## Proteome changes in human pancreatic cancer cells after 5 days of sotorasib

Human pancreatic ductal adenocarcinoma cells were treated with the KRAS G12C inhibitor sotorasib or DMSO vehicle for 5 days. Sotorasib inactivates mutant KRAS and suppresses MAPK signalling; prolonged exposure pushes cells towards a drug-tolerant, oxidative state.

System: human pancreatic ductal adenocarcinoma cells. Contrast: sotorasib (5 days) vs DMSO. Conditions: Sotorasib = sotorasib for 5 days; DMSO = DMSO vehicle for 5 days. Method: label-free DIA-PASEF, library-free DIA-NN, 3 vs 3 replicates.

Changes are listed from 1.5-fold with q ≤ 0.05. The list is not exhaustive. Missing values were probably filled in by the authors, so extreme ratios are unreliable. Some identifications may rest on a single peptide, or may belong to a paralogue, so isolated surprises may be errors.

Of 6679 proteins tested, 201 were higher and 247 lower in “Sotorasib” than in “DMSO”.

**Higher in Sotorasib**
GALNT11: 5.8-fold, 3/3 agree, q=0.004; ZDHHC20: 4.2-fold, 3/3 agree, q=0.03; FTL: 3.8-fold, 3/3 agree, q=2e-05; AKR1C2: 3.5-fold, 3/3 agree, q=2e-05; TPPP: 3.4-fold, 3/3 agree, q=4e-05; APOL2: 3.2-fold, 3/3 agree, q=2e-05; LIMA1: 3.1-fold, 3/3 agree, q=2e-06; CAT: 3-fold, 3/3 agree, q=2e-06; PAQR7: 3-fold, 3/3 agree, q=0.0005; ISG20: 2.9-fold, 3/3 agree, q=0.003; CFB: 2.9-fold, 3/3 agree, q=0.02; PTGDS: 2.9-fold, 3/3 agree, q=0.0005; AK5: 2.7-fold, 3/3 agree, q=0.009; TAPBP: 2.7-fold, 3/3 agree, q=1e-05; TRAFD1: 2.6-fold, 3/3 agree, q=5e-05; CRIM1: 2.6-fold, 3/3 agree, q=0.0004; MSL3: 2.6-fold, 3/3 agree, q=0.001; FGF2: 2.6-fold, 3/3 agree, q=1e-05; FAM107B: 2.5-fold, 3/3 agree, q=7e-06; CTH: 2.5-fold, 3/3 agree, q=3e-06; AGTRAP: 2.5-fold, 3/3 agree, q=0.009.
ACTG1/ACTG2/ACTC1: 2.5-fold, 3/3 agree, q=0.003; NFIB/NFIC/NFIX: 2.4-fold, 3/3 agree, q=0.02; PRKACG: 2.4-fold, 3/3 agree, q=0.02; IQCA1: 2.4-fold, 3/3 agree, q=0.0007; FAM3A: 2.4-fold, 3/3 agree, q=0.02; FKBP7: 2.4-fold, 3/3 agree, q=0.008; RUFY2/RUFY1: 2.4-fold, 3/3 agree, q=0.03; AKR1C3/AKR1C2/AKR1C1: 2.3-fold, 3/3 agree, q=2e-05; ATP5IF1: 2.3-fold, 3/3 agree, q=0.03; CD151: 2.3-fold, 3/3 agree, q=0.005; SLC35A4: 2.3-fold, 3/3 agree, q=0.0004; SH3BGRL: 2.2-fold, 3/3 agree, q=0.0004; SOD2: 2.2-fold, 3/3 agree, q=5e-05; LRRC8D: 2.2-fold, 3/3 agree, q=3e-05; CHCHD10: 2.1-fold, 3/3 agree, q=0.003; EMC9: 2.1-fold, 3/3 agree, q=0.003; AGA: 2.1-fold, 3/3 agree, q=0.009; IFI30: 2-fold, 3/3 agree, q=0.01; WARS1: 2-fold, 3/3 agree, q=7e-06; HEXD: 2-fold, 3/3 agree, q=0.005; HSPE1: 2-fold, 3/3 agree, q=0.02.
ABCA7: 2-fold, 3/3 agree, q=0.003; MFSD6: 2-fold, 3/3 agree, q=0.04; PSMB9: 1.9-fold, 3/3 agree, q=0.0001; SLC22A5: 1.9-fold, 3/3 agree, q=0.0002; B2M: 1.9-fold, 3/3 agree, q=0.0004; BTN3A3: 1.9-fold, 3/3 agree, q=0.01; MAN2B2: 1.9-fold, 3/3 agree, q=0.0004; PHYH: 1.9-fold, 3/3 agree, q=0.0003; CD47: 1.9-fold, 3/3 agree, q=0.03; SLC30A1: 1.9-fold, 3/3 agree, q=0.0001; CDA: 1.9-fold, 3/3 agree, q=0.04; GBP1: 1.9-fold, 3/3 agree, q=0.0002; NOS1AP: 1.9-fold, 3/3 agree, q=0.03; ONECUT1: 1.9-fold, 3/3 agree, q=0.002; MVP: 1.9-fold, 3/3 agree, q=1e-05; UBA7: 1.9-fold, 3/3 agree, q=0.001; PSMB10: 1.9-fold, 3/3 agree, q=0.0002; CLU: 1.9-fold, 3/3 agree, q=0.02; THBS3: 1.9-fold, 3/3 agree, q=0.0002; ISCA1: 1.9-fold, 3/3 agree, q=0.001; CEBPD: 1.9-fold, 3/3 agree, q=0.008.
HLA-B/HLA-H/HLA-A: 1.9-fold, 3/3 agree, q=6e-05; RTL8C: 1.9-fold, 3/3 agree, q=0.006; COL5A2: 1.8-fold, 3/3 agree, q=0.0002; RPS28: 1.8-fold, 3/3 agree, q=0.002; CNPY4: 1.8-fold, 3/3 agree, q=0.0002; GBP2: 1.8-fold, 3/3 agree, q=0.0001; CLIC6/CLIC4: 1.8-fold, 3/3 agree, q=0.04; TMX2: 1.8-fold, 3/3 agree, q=0.001; SLC44A1: 1.8-fold, 3/3 agree, q=0.003; TUBB4B: 1.8-fold, 3/3 agree, q=0.002; COL18A1: 1.8-fold, 3/3 agree, q=5e-05; SLFN5: 1.8-fold, 3/3 agree, q=0.002; RBM47: 1.8-fold, 3/3 agree, q=0.009; NUMBL: 1.8-fold, 3/3 agree, q=3e-05; LOXL2: 1.8-fold, 3/3 agree, q=0.0003; MANBA: 1.8-fold, 3/3 agree, q=0.005; CDKN1B: 1.8-fold, 3/3 agree, q=0.001; LAMP1: 1.8-fold, 3/3 agree, q=0.0003; TJP2: 1.8-fold, 3/3 agree, q=0.01; TAPBPL: 1.8-fold, 3/3 agree, q=0.03; ATP5ME: 1.8-fold, 3/3 agree, q=0.003.
SLC17A5: 1.8-fold, 3/3 agree, q=0.005; RNF13: 1.8-fold, 3/3 agree, q=0.003; AKR1C1: 1.8-fold, 3/3 agree, q=0.0002; CARD19: 1.8-fold, 3/3 agree, q=0.001; SCPEP1: 1.8-fold, 3/3 agree, q=0.0004; TOMM20: 1.8-fold, 3/3 agree, q=0.02; PARP9: 1.8-fold, 3/3 agree, q=0.0004; GPC1: 1.8-fold, 3/3 agree, q=0.003; TMEM260: 1.8-fold, 3/3 agree, q=0.01; SLC35D1: 1.8-fold, 3/3 agree, q=0.03; PRAF2: 1.7-fold, 3/3 agree, q=0.0004; PPT2: 1.7-fold, 3/3 agree, q=0.003; SIL1: 1.7-fold, 3/3 agree, q=0.003; MINDY1: 1.7-fold, 3/3 agree, q=0.003; PRXL2C: 1.7-fold, 3/3 agree, q=0.02; DHRS4L1/DHRS4: 1.7-fold, 3/3 agree, q=0.008; MB21D2: 1.7-fold, 3/3 agree, q=7e-05; HMOX1: 1.7-fold, 3/3 agree, q=0.0001; DHRS4: 1.7-fold, 3/3 agree, q=0.009; TUBB2A: 1.7-fold, 3/3 agree, q=7e-05; MTHFR: 1.7-fold, 3/3 agree, q=0.001.
RAB30: 1.7-fold, 3/3 agree, q=0.009; ERAP1: 1.7-fold, 3/3 agree, q=4e-05; CYP4F11: 1.7-fold, 3/3 agree, q=0.03; KCNMA1: 1.7-fold, 3/3 agree, q=0.004; ABRACL: 1.7-fold, 3/3 agree, q=0.0007; FBXL8: 1.7-fold, 3/3 agree, q=0.006; MYH9/MYH11/MYH14: 1.7-fold, 3/3 agree, q=2e-05; TAP1: 1.7-fold, 3/3 agree, q=0.0001; PDZK1IP1: 1.7-fold, 3/3 agree, q=0.006; MCEE: 1.7-fold, 3/3 agree, q=0.002; MCL1: 1.7-fold, 3/3 agree, q=0.0006; PSAP: 1.7-fold, 3/3 agree, q=0.0002; HLA-C: 1.7-fold, 3/3 agree, q=0.0001; MROH1: 1.7-fold, 3/3 agree, q=0.008; PIK3R3: 1.7-fold, 3/3 agree, q=0.04; SARM1: 1.7-fold, 3/3 agree, q=3e-05; PSMC5/AFG2A: 1.7-fold, 3/3 agree, q=0.04; PLPP1: 1.7-fold, 3/3 agree, q=0.01; ERAP2: 1.7-fold, 3/3 agree, q=0.0001; ERCC5: 1.7-fold, 3/3 agree, q=0.01; MED18: 1.6-fold, 3/3 agree, q=0.003.
ETHE1: 1.6-fold, 3/3 agree, q=3e-05; DGKQ: 1.6-fold, 3/3 agree, q=0.03; C7orf25: 1.6-fold, 3/3 agree, q=0.002; RNF146: 1.6-fold, 3/3 agree, q=0.004; DNAJB4: 1.6-fold, 3/3 agree, q=0.0007; TMEM245: 1.6-fold, 3/3 agree, q=0.002; PIK3C2B: 1.6-fold, 3/3 agree, q=0.02; SPATS2L: 1.6-fold, 3/3 agree, q=0.04; NRBF2: 1.6-fold, 3/3 agree, q=0.03; RCHY1: 1.6-fold, 3/3 agree, q=0.02; STX3: 1.6-fold, 3/3 agree, q=0.008; HSD17B4: 1.6-fold, 3/3 agree, q=4e-05; ARSB: 1.6-fold, 3/3 agree, q=0.0005; PLBD1: 1.6-fold, 3/3 agree, q=6e-05; SLC35B2: 1.6-fold, 3/3 agree, q=0.02; ABTB2: 1.6-fold, 3/3 agree, q=0.03; ALDH4A1: 1.6-fold, 3/3 agree, q=3e-05; LYSMD2: 1.6-fold, 3/3 agree, q=0.04; P4HA2: 1.6-fold, 3/3 agree, q=0.0001; OPTN: 1.6-fold, 3/3 agree, q=0.0001; PBLD: 1.6-fold, 3/3 agree, q=0.01.
MAN2B1: 1.6-fold, 3/3 agree, q=0.0002; CEMIP2: 1.6-fold, 3/3 agree, q=0.03; FKBP14: 1.6-fold, 3/3 agree, q=0.0005; ITGB5: 1.6-fold, 3/3 agree, q=0.004; P3H2: 1.6-fold, 3/3 agree, q=0.001; DEGS1: 1.6-fold, 3/3 agree, q=0.0002; PRKAB2/PRKAB1: 1.6-fold, 3/3 agree, q=0.03; PKP3: 1.6-fold, 3/3 agree, q=0.0005; EPHX2: 1.6-fold, 3/3 agree, q=0.001; AAMDC: 1.6-fold, 3/3 agree, q=0.0001; RETSAT: 1.6-fold, 3/3 agree, q=0.0002; FAM168A: 1.6-fold, 3/3 agree, q=0.004; BDH2: 1.6-fold, 3/3 agree, q=0.001; RPL35: 1.6-fold, 3/3 agree, q=0.001; RABL2A/RABL2B: 1.6-fold, 3/3 agree, q=0.001; PON2: 1.6-fold, 3/3 agree, q=0.001; HFE: 1.6-fold, 3/3 agree, q=0.03; ALDH1A1: 1.6-fold, 3/3 agree, q=4e-05; ATP2B4: 1.6-fold, 3/3 agree, q=4e-05; ARL15: 1.6-fold, 3/3 agree, q=0.04; HKDC1: 1.6-fold, 3/3 agree, q=0.002.
ENDOD1: 1.6-fold, 3/3 agree, q=0.005; LONP2: 1.6-fold, 3/3 agree, q=0.02; RAB4B: 1.6-fold, 3/3 agree, q=0.01; ME1: 1.6-fold, 3/3 agree, q=0.0001; PIEZO1: 1.6-fold, 3/3 agree, q=0.0007; MYPN: 1.6-fold, 3/3 agree, q=5e-05; CEBPB: 1.6-fold, 3/3 agree, q=0.0003; CYBRD1: 1.5-fold, 3/3 agree, q=0.04; H2AC4/H2AC20/H2AC18/…: 1.5-fold, 3/3 agree, q=0.005; MAP1A: 1.5-fold, 3/3 agree, q=0.02; REEP6: 1.5-fold, 3/3 agree, q=0.04; CNTNAP1: 1.5-fold, 3/3 agree, q=0.0003; ACAA1: 1.5-fold, 3/3 agree, q=0.0001; SIRT2: 1.5-fold, 3/3 agree, q=0.002; DUSP3: 1.5-fold, 3/3 agree, q=6e-05; GM2A: 1.5-fold, 3/3 agree, q=0.006; NPEPPS: 1.5-fold, 3/3 agree, q=5e-05; HABP4: 1.5-fold, 3/3 agree, q=0.0004; PLPP2: 1.5-fold, 3/3 agree, q=0.005; AMDHD2: 1.5-fold, 3/3 agree, q=0.005; PCYOX1: 1.5-fold, 3/3 agree, q=0.0002.
MYH11: 1.5-fold, 3/3 agree, q=0.001; KLC1/KLC2/KLC4: 1.5-fold, 3/3 agree, q=0.02; SLC38A10: 1.5-fold, 3/3 agree, q=0.004; GDPD1: 1.5-fold, 3/3 agree, q=0.002; TMPPE: 1.5-fold, 3/3 agree, q=0.005; ZC2HC1A: 1.5-fold, 3/3 agree, q=0.02; GGCX: 1.5-fold, 3/3 agree, q=0.0004; GLA: 1.5-fold, 3/3 agree, q=0.0003; PLBD2: 1.5-fold, 3/3 agree, q=0.0004; LYSMD3: 1.5-fold, 3/3 agree, q=0.02; GPRC5B: 1.5-fold, 3/3 agree, q=0.02; S100A10: 1.5-fold, 3/3 agree, q=0.004.

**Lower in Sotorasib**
CALB2: 15-fold, 3/3 agree, q=7e-06; SLC2A10: 6.8-fold, 3/3 agree, q=0.03; SLC23A3: 5-fold, 3/3 agree, q=0.0006; SPRY4: 5-fold, 3/3 agree, q=5e-05; GPAT3: 4.5-fold, 3/3 agree, q=0.007; NSMCE2: 4.5-fold, 3/3 agree, q=0.0003; RASSF2/RASSF4: 4.5-fold, 3/3 agree, q=0.004; MCRIP2: 4.1-fold, 3/3 agree, q=0.01; PIMREG: 3.7-fold, 3/3 agree, q=0.0006; SLC20A1: 3.5-fold, 3/3 agree, q=0.0001; TNFRSF6B: 3.4-fold, 3/3 agree, q=7e-06; R3HDM2: 3.3-fold, 3/3 agree, q=0.02; MAP3K6: 3.3-fold, 3/3 agree, q=0.002; DDHD1: 3.2-fold, 3/3 agree, q=0.006.
KRT19: 3.2-fold, 3/3 agree, q=6e-05; CTDSPL2: 3.1-fold, 3/3 agree, q=0.001; MAD2L1: 3-fold, 3/3 agree, q=0.02; CDCP1: 3-fold, 3/3 agree, q=5e-05; CTNNB1: 2.9-fold, 3/3 agree, q=7e-05; GPRC5C: 2.9-fold, 3/3 agree, q=0.02; NOPCHAP1: 2.9-fold, 3/3 agree, q=0.003; TMEM51: 2.9-fold, 3/3 agree, q=0.002; MACROD1: 2.8-fold, 3/3 agree, q=7e-06; PLAU: 2.7-fold, 3/3 agree, q=0.002; ITGB4: 2.7-fold, 3/3 agree, q=0.0003; KCTD3: 2.6-fold, 3/3 agree, q=0.001; IER2: 2.6-fold, 3/3 agree, q=0.002; OASL: 2.6-fold, 3/3 agree, q=0.03.
BUB1B: 2.6-fold, 3/3 agree, q=0.005; GPX1: 2.6-fold, 3/3 agree, q=4e-05; UBE2C: 2.5-fold, 3/3 agree, q=2e-05; TK1: 2.5-fold, 3/3 agree, q=0.0001; KIF14: 2.5-fold, 3/3 agree, q=0.02; PTGES: 2.5-fold, 3/3 agree, q=2e-05; PTTG1/PTTG2: 2.5-fold, 3/3 agree, q=0.005; ASF1B: 2.5-fold, 3/3 agree, q=0.0006; KLHL36: 2.5-fold, 3/3 agree, q=0.002; TIMP1: 2.5-fold, 3/3 agree, q=7e-05; ITGA6: 2.4-fold, 3/3 agree, q=0.006; SP2: 2.4-fold, 3/3 agree, q=0.008; SPRED2: 2.4-fold, 3/3 agree, q=0.007; ECT2: 2.4-fold, 3/3 agree, q=0.01.
STK31: 2.4-fold, 3/3 agree, q=0.003; UBE2T: 2.4-fold, 3/3 agree, q=0.002; CCNB1: 2.4-fold, 3/3 agree, q=0.003; PSRC1: 2.3-fold, 3/3 agree, q=0.02; HELLS: 2.3-fold, 3/3 agree, q=0.005; NT5E: 2.3-fold, 3/3 agree, q=7e-06; F2R: 2.3-fold, 3/3 agree, q=0.001; PRIM1: 2.3-fold, 3/3 agree, q=0.0002; CENPV: 2.3-fold, 3/3 agree, q=0.0008; MRM2: 2.3-fold, 3/3 agree, q=0.05; INCENP: 2.2-fold, 3/3 agree, q=0.0008; UHRF2/UHRF1: 2.2-fold, 3/3 agree, q=0.0002; JUP/CTNNB1: 2.2-fold, 3/3 agree, q=0.006; GLUL: 2.2-fold, 3/3 agree, q=0.02.
AURKB: 2.2-fold, 3/3 agree, q=0.02; GINS2: 2.2-fold, 3/3 agree, q=0.003; GNG4: 2.2-fold, 3/3 agree, q=0.04; MLPH: 2.2-fold, 3/3 agree, q=0.002; WDHD1: 2.2-fold, 3/3 agree, q=4e-05; EPHA2: 2.2-fold, 3/3 agree, q=7e-05; PCDH1: 2.2-fold, 3/3 agree, q=0.03; PHC1: 2.2-fold, 3/3 agree, q=0.04; CKS1B: 2.2-fold, 3/3 agree, q=0.001; CYBA: 2.2-fold, 3/3 agree, q=0.02; STMN3: 2.2-fold, 3/3 agree, q=0.0006; CTSV: 2.1-fold, 3/3 agree, q=0.03; OXGR1: 2.1-fold, 3/3 agree, q=0.01; MKRN1: 2.1-fold, 3/3 agree, q=0.005.
CDC25C: 2.1-fold, 3/3 agree, q=0.01; ARHGEF16: 2.1-fold, 3/3 agree, q=0.002; DRAM2: 2.1-fold, 3/3 agree, q=0.01; KANK2: 2.1-fold, 3/3 agree, q=3e-05; GTF2H3: 2.1-fold, 3/3 agree, q=0.001; CASP2: 2.1-fold, 3/3 agree, q=0.04; UHRF1: 2.1-fold, 3/3 agree, q=0.0003; SKA3: 2.1-fold, 3/3 agree, q=0.0005; AFG1L: 2.1-fold, 3/3 agree, q=0.04; PBK: 2.1-fold, 3/3 agree, q=0.0002; INO80B: 2-fold, 3/3 agree, q=0.02; PRC1: 2-fold, 3/3 agree, q=0.003; KIF4A: 2-fold, 3/3 agree, q=0.0001; POLA2: 2-fold, 3/3 agree, q=0.003.
POLA1: 2-fold, 3/3 agree, q=0.0006; KIF2C: 2-fold, 3/3 agree, q=0.003; POMGNT2: 2-fold, 3/3 agree, q=0.01; ALDH3B1/ALDH3A2: 2-fold, 3/3 agree, q=0.005; KIFC1: 2-fold, 3/3 agree, q=0.0004; CLDN11: 2-fold, 3/3 agree, q=0.04; LZTS2: 2-fold, 3/3 agree, q=0.02; ANKRD11: 2-fold, 3/3 agree, q=0.05; ACBD7: 2-fold, 3/3 agree, q=0.002; RFFL: 2-fold, 3/3 agree, q=0.01; AURKA: 2-fold, 3/3 agree, q=0.002; CYB5B: 2-fold, 3/3 agree, q=0.0002; FOXJ3: 2-fold, 3/3 agree, q=0.008; INIP: 2-fold, 3/3 agree, q=0.04.
KIF23: 1.9-fold, 3/3 agree, q=0.005; CDCA8: 1.9-fold, 3/3 agree, q=0.006; TYMS: 1.9-fold, 3/3 agree, q=0.0005; SPRY2: 1.9-fold, 3/3 agree, q=0.0002; CENPH: 1.9-fold, 3/3 agree, q=0.04; KNSTRN: 1.9-fold, 3/3 agree, q=0.004; ERCC6: 1.9-fold, 3/3 agree, q=7e-05; KIF22: 1.9-fold, 3/3 agree, q=0.02; LIG1: 1.9-fold, 3/3 agree, q=0.0004; GINS4: 1.9-fold, 3/3 agree, q=0.0008; KIF11: 1.9-fold, 3/3 agree, q=0.0006; GNE: 1.9-fold, 3/3 agree, q=3e-05; GLIPR2: 1.9-fold, 3/3 agree, q=0.003; IQGAP2: 1.9-fold, 3/3 agree, q=0.0001.
KDM2B: 1.9-fold, 3/3 agree, q=0.01; SPC25: 1.9-fold, 3/3 agree, q=0.001; HJURP: 1.8-fold, 3/3 agree, q=0.02; GINS1: 1.8-fold, 3/3 agree, q=0.01; NDRG1: 1.8-fold, 3/3 agree, q=7e-05; NCAPD3: 1.8-fold, 3/3 agree, q=0.02; CKAP2: 1.8-fold, 3/3 agree, q=0.001; PRIM2: 1.8-fold, 3/3 agree, q=0.003; DTD1: 1.8-fold, 3/3 agree, q=0.007; RRM2: 1.8-fold, 3/3 agree, q=0.0008; THEMIS2: 1.8-fold, 3/3 agree, q=0.0007; CDK1: 1.8-fold, 3/3 agree, q=5e-05; TSR3: 1.8-fold, 3/3 agree, q=0.04; NCAPD2: 1.8-fold, 3/3 agree, q=4e-05.
GRPEL2: 1.8-fold, 3/3 agree, q=0.04; LGMN: 1.8-fold, 3/3 agree, q=0.002; ELF2: 1.8-fold, 3/3 agree, q=0.04; MCM7: 1.8-fold, 3/3 agree, q=2e-05; RILPL1: 1.8-fold, 3/3 agree, q=0.03; ERRFI1: 1.8-fold, 3/3 agree, q=5e-05; CGAS: 1.8-fold, 3/3 agree, q=0.004; PLEKHF1: 1.8-fold, 3/3 agree, q=0.003; EGR1: 1.8-fold, 3/3 agree, q=0.001; DLGAP5: 1.8-fold, 3/3 agree, q=0.0008; SPAG5: 1.8-fold, 3/3 agree, q=0.004; KNDC1: 1.8-fold, 3/3 agree, q=0.02; CEP44: 1.8-fold, 3/3 agree, q=0.04; SKA2: 1.8-fold, 3/3 agree, q=0.004.
ZBTB38: 1.8-fold, 3/3 agree, q=0.005; FEN1: 1.8-fold, 3/3 agree, q=0.0001; DBP: 1.8-fold, 3/3 agree, q=0.03; HSP90AA5P: 1.7-fold, 3/3 agree, q=0.001; TRIP13: 1.7-fold, 3/3 agree, q=0.0003; NCAPG: 1.7-fold, 3/3 agree, q=0.0005; APOBEC3B: 1.7-fold, 3/3 agree, q=0.002; RACGAP1: 1.7-fold, 3/3 agree, q=0.005; RGL2: 1.7-fold, 3/3 agree, q=0.004; MCM4: 1.7-fold, 3/3 agree, q=4e-05; NBEA: 1.7-fold, 3/3 agree, q=0.04; MAF1: 1.7-fold, 3/3 agree, q=0.03; ARF6: 1.7-fold, 3/3 agree, q=2e-05; APEX2: 1.7-fold, 3/3 agree, q=0.04.
PTPN12: 1.7-fold, 3/3 agree, q=8e-05; CKS2: 1.7-fold, 3/3 agree, q=0.002; MCM5: 1.7-fold, 3/3 agree, q=3e-05; ALDH3A2: 1.7-fold, 3/3 agree, q=2e-05; S100A1: 1.7-fold, 3/3 agree, q=0.0007; MCM6: 1.7-fold, 3/3 agree, q=3e-05; GRK6: 1.7-fold, 3/3 agree, q=0.04; IVNS1ABP: 1.7-fold, 3/3 agree, q=0.0003; SELENOH: 1.7-fold, 3/3 agree, q=0.01; SHC1: 1.7-fold, 3/3 agree, q=5e-05; MCM3: 1.7-fold, 3/3 agree, q=4e-05; PPP1R9B: 1.7-fold, 3/3 agree, q=0.0001; UNC119: 1.7-fold, 3/3 agree, q=0.008; ADIRF: 1.7-fold, 3/3 agree, q=0.0003.
IRF2BP2/IRF2BP1/IRF2BPL: 1.7-fold, 3/3 agree, q=0.0004; SNCG: 1.7-fold, 3/3 agree, q=0.0007; SPC24: 1.7-fold, 3/3 agree, q=0.0008; HPF1: 1.7-fold, 3/3 agree, q=0.0006; NDUFV3: 1.7-fold, 3/3 agree, q=0.04; MBP: 1.7-fold, 3/3 agree, q=0.004; CHAF1A: 1.7-fold, 3/3 agree, q=0.03; COX6C: 1.7-fold, 3/3 agree, q=0.01; MCM2: 1.7-fold, 3/3 agree, q=7e-05; CDC20: 1.7-fold, 3/3 agree, q=0.03; KIF20A: 1.7-fold, 3/3 agree, q=0.004; SMC6: 1.7-fold, 3/3 agree, q=0.001; GAMT: 1.6-fold, 3/3 agree, q=0.008; METTL17: 1.6-fold, 3/3 agree, q=0.007.
KSR1: 1.6-fold, 3/3 agree, q=0.03; PNP: 1.6-fold, 3/3 agree, q=3e-05; COX17: 1.6-fold, 3/3 agree, q=0.02; NUDT1: 1.6-fold, 3/3 agree, q=0.002; TGM2: 1.6-fold, 3/3 agree, q=3e-05; VRK1: 1.6-fold, 3/3 agree, q=0.004; PPP1R14A: 1.6-fold, 3/3 agree, q=0.03; RXRA/RXRB: 1.6-fold, 3/3 agree, q=0.04; CTNNA2/CTNNA1: 1.6-fold, 3/3 agree, q=0.002; TRIM47: 1.6-fold, 3/3 agree, q=0.001; ORC5: 1.6-fold, 3/3 agree, q=0.004; MT-ND1: 1.6-fold, 3/3 agree, q=0.007; GINS3: 1.6-fold, 3/3 agree, q=0.005; RALB: 1.6-fold, 3/3 agree, q=0.0001.
RFC3: 1.6-fold, 3/3 agree, q=0.0002; NCAPH: 1.6-fold, 3/3 agree, q=0.0002; ALKBH3: 1.6-fold, 3/3 agree, q=0.005; SAAL1: 1.6-fold, 3/3 agree, q=0.004; KIAA1671: 1.6-fold, 3/3 agree, q=0.01; PRPF38B: 1.6-fold, 3/3 agree, q=0.0002; FANCI: 1.6-fold, 3/3 agree, q=0.01; SHCBP1: 1.6-fold, 3/3 agree, q=0.003; ELOF1: 1.6-fold, 3/3 agree, q=0.004; NDC80: 1.6-fold, 3/3 agree, q=0.0008; CEP55: 1.6-fold, 3/3 agree, q=0.008; MMS22L: 1.6-fold, 3/3 agree, q=0.02; EME1: 1.6-fold, 3/3 agree, q=0.04; CHMP6: 1.6-fold, 3/3 agree, q=0.004.
DCTD: 1.6-fold, 3/3 agree, q=0.0003; CHAF1B: 1.6-fold, 3/3 agree, q=0.003; ERCC6L: 1.6-fold, 3/3 agree, q=0.0003; BCL7C: 1.6-fold, 3/3 agree, q=0.006; METTL15: 1.6-fold, 3/3 agree, q=0.04; MDC1: 1.6-fold, 3/3 agree, q=0.0004; CWF19L2: 1.6-fold, 3/3 agree, q=0.01; POLD1: 1.6-fold, 3/3 agree, q=7e-05; EPB41L2: 1.6-fold, 3/3 agree, q=0.001; DHFR: 1.6-fold, 3/3 agree, q=0.001; PCNA: 1.5-fold, 3/3 agree, q=5e-05; PPIL3: 1.5-fold, 3/3 agree, q=0.001; MAP2K3: 1.5-fold, 3/3 agree, q=0.007; MIS12: 1.5-fold, 3/3 agree, q=0.001.
DSN1: 1.5-fold, 3/3 agree, q=0.04; NUF2: 1.5-fold, 3/3 agree, q=0.01; CIP2A: 1.5-fold, 3/3 agree, q=0.0008; HMGB2: 1.5-fold, 3/3 agree, q=0.0009; DGKE: 1.5-fold, 3/3 agree, q=0.02; CHD2: 1.5-fold, 3/3 agree, q=0.01; RILPL2: 1.5-fold, 3/3 agree, q=0.01; TP63: 1.5-fold, 3/3 agree, q=0.02; TACC3: 1.5-fold, 3/3 agree, q=0.001; VCL: 1.5-fold, 3/3 agree, q=5e-05; GULP1: 1.5-fold, 3/3 agree, q=0.007; KPNA2: 1.5-fold, 3/3 agree, q=0.0001; KCNAB2: 1.5-fold, 3/3 agree, q=0.01; SMC2: 1.5-fold, 3/3 agree, q=0.0001.
CENPF: 1.5-fold, 3/3 agree, q=0.01; ARAP3: 1.5-fold, 3/3 agree, q=0.03; STMN2: 1.5-fold, 3/3 agree, q=0.02; PKP4: 1.5-fold, 3/3 agree, q=0.0009; GRK2: 1.5-fold, 3/3 agree, q=0.009; NDRG2: 1.5-fold, 3/3 agree, q=0.0002; DPP9: 1.5-fold, 3/3 agree, q=0.0002; TPX2: 1.5-fold, 3/3 agree, q=0.01; REPS2/REPS1: 1.5-fold, 3/3 agree, q=0.02.

SPRY4, PLAU and CDCP1, which are downstream of MAPK, are lower. So are mitotic proteins such as MAD2L1, INCENP, PBK and PIMREG, consistent with slowed proliferation. Catalase, ferritin light chain and several interferon-linked proteins (ISG20, APOL2, TAPBP, CFB) are higher.